== PA0959 HIT domain-containing protein in Pseudomonas aeruginosa ==

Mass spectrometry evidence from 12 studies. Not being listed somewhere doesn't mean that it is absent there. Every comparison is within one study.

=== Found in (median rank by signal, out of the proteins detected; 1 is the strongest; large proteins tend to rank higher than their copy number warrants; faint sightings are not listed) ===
  cultured cells | rank 660 of 3100 (8 studies, middle half 430 to 940)
  cultured cells (Pseudomonas aeruginosa with Pseudomonas phage phiKZ) | rank 1000 of 3000 (2 studies, 670 to 1400)
  intracellular in epithelial cells (Pseudomonas aeruginosa with Homo sapiens) | rank 2000 of 4200 (1 study)
  cultured cells (Pseudomonas aeruginosa with Pseudomonas phage WCHPA-P1) | rank 2200 of 3400 (1 study)

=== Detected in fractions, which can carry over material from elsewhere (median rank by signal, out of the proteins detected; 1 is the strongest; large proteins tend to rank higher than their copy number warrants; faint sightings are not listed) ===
  cultured cells, soluble fraction | rank 640 of 2200 (1 study)

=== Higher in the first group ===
  hydrogen peroxide (2 h) vs untreated 2 h control [Pseudomonas aeruginosa clinical isolate LESB58 grown in cation-adjusted Mueller-Hinton broth]: 2.3-fold (n=4)
  10 µM D3 vs DMSO [Pseudomonas aeruginosa PAO1 cells]: 1.5-fold (n=4)

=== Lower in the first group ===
  carbenicillin (4 h) vs untreated 4 h control [Pseudomonas aeruginosa clinical isolate LESB58 grown in cation-adjusted Mueller-Hinton broth]: 1.6-fold (n=4)
  oxaborole-resistant mutant 10 vs wild type [Pseudomonas aeruginosa cultured in LB medium to early stationary phase]: 2.8-fold (n=4)
  oxaborole-resistant mutant 11 vs wild type [Pseudomonas aeruginosa cultured in LB medium to early stationary phase]: quantified only in Wild type (n=4)